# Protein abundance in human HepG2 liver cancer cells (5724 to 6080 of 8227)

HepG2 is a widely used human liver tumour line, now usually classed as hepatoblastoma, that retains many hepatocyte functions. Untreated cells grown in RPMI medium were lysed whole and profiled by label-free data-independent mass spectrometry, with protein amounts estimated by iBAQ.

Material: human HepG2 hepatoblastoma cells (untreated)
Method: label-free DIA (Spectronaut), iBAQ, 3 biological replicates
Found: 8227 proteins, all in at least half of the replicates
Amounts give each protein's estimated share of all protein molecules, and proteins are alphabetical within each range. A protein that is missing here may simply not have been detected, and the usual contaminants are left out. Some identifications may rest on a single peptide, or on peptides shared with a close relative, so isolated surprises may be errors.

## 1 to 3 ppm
ABCA6; ACTMAP; ACTN3; ADGRG1; ADGRG6; AFG1L; AGAP3; AGPAT4; AKAP10; AKAP13; ALG14; ALKBH1; ALKBH3; AMOTL2; ANTXR1.
ANXA9; AOX1; ARHGAP27; ARID2; ATAD2B; ATF2; ATP6V0A2; ATP9A; ATRN; ATRX; B3GNT2; BCAP29; BCAS3; BCL9L; BEND3.
BHLHA15; BLM; BMI1; BMP2K; BORCS5; BRD9; BRMS1; BST2; C10orf67; C18orf21; C19orf12; C19orf47; CADPS2; CAMLG; CAPS.
CARD10; CASP2; CCDC174; CCDC88A; CCNB2; CCNL1; CCNT2; CDC6; CDK17; CDK5RAP2; CEMIP; CEP170B; CEP97; CHD7; CISD3.
CKM; CKMT1A; CLIC3; CLK3; CLMN; CLN3; CMIP; CNOT4; COL5A1; COMMD7; COX16; CREB3L2; DAAM1; DCAF5; DCP2.
DEF6; DFFB; DGKA; DHTKD1; DHX34; DMD; DNAJB9; DNAJC15; DOCK4; DOCK5; DQX1; DSCC1; DST; DTX3L; DZIP1.
EHMT1; EIF2AK4; EPN2; ERN1; FAM174A; FAM53C; FAM98C; FASTKD1; FBXL6; FBXL8; FBXO17; FBXO38; FBXW11; FCSK; FHIP2A.
FIZ1; FKRP; FLCN; FLRT3; FOXA3; FOXP4; FPGS; FRRS1; FYCO1; G6PC3; GBP1; GMEB2; GPR107; GTSE1; H1-3.
HAUS1; HAUS2; HAUS3; HAUS8; HEATR5B; HEATR6; HELZ2; HEXIM2; HIRA; HMGN2; HSBP1; IFI35; IFRD2; IFT74; IKBKB.
ILRUN; JADE3; JAG1; JUN; KCNAB2; KCTD9; KDM5C; KIAA1671; KIDINS220; KIF15; KIF20A; KIF3A; KIFC3; KLB; KLF16.
KLHDC2; KLHL9; KNTC1; L1CAM; L1RE1; LAPTM4A; LENG8; LETMD1; LIPC; LIX1L; LRRC8A; LRRK1; MANBAL; MAPK10; MAPT.
MED12; MED31; MEN1; MET; METTL17; MFSD10; MGAT4B; MIB1; MICAL3; MITD1; MMRN2; MOSPD2; MPP2; MPV17L2; MT-CO1.
MTCL1; MTFMT; MTG2; MTMR10; MTMR14; MYO9B; NCDN; NCOA3; NCOR2; NEPRO; NHSL3; NINJ1; NIPBL; NMI; NOS1AP.
NPM2; NTAQ1; OTUD5; PAAT; PACC1; PARP14; PARP9; PASD1; PATZ1; PDK2; PDLIM4; PDP2; PET117; PFKFB3; PHRF1.
PI4K2B; PI4KA; PIK3R2; PLEKHA3; PLSCR3; PLXND1; PMF1; PMS1; POLG2; POLR1H; POLR2M; POMP; POU6F1; PPP2R2D; PRKACB.
PSMC3IP; PTEN; PTPN9; PTPRD; PTPRM; PUS3; PWWP2A; RAB27B; RAC3; RAD1; RAD51C; RALBP1; RALGAPA1; RASSF7; RFXAP.
RHBDD2; RHOF; RICTOR; RILPL1; RINT1; RIOK3; RIPK2; RIPK4; RIPOR1; RPUSD4; RREB1; RSBN1; RSBN1L; RSPRY1; RXRB.
S100A12; SDCBP2; SEC16B; SEC22A; SELENOT; SEMA4C; SEPTIN1; SFT2D2; SHKBP1; SIRT6; SLC27A1; SLC35F6; SLC38A1; SLC4A7; SLC6A11.
SLC7A6OS; SMAD3; SMG5; SMG7; SNX18; SPAG1; SPAG5; SPDL1; SPECC1; SPP1; SRCAP; SS18; ST3GAL6; STK32C; STK35.
STXBP1; SURF2; SYNE1; TACC2; TAF10; TAF1C; TAF8; TAF9B; TAOK2; TAX1BP1; TBC1D10A; TBC1D22B; TCIRG1; TDRD7; TDRKH.
TENM3; TFAP4; THBS4; TIMELESS; TIPIN; TLK2; TMED3; TMEM131; TMEM169; TMEM237; TMEM259; TMEM38B; TMEM59; TMEM63B; TPGS1.
TRIO; TRIOBP; TRO; TRPT1; TRRAP; TSPAN4; TTC13; TTC17; TTC28; TTF2; TYK2; TYW3; UPF3A; UPRT; USP22.
USP28; VAMP5; VPS37B; VWA1; WDR45; WDR83; WIZ; XPO6; XRN1; XYLT2; ZCCHC17; ZDHHC17; ZDHHC20; ZFP36L2; ZFP91.
ZFYVE21; ZMYM2; ZMYM4; ZMYND11; ZNF148; ZNF217; ZNF219; ZNF318; ZNF668; ZNF687; ZNRF2; ZWILCH.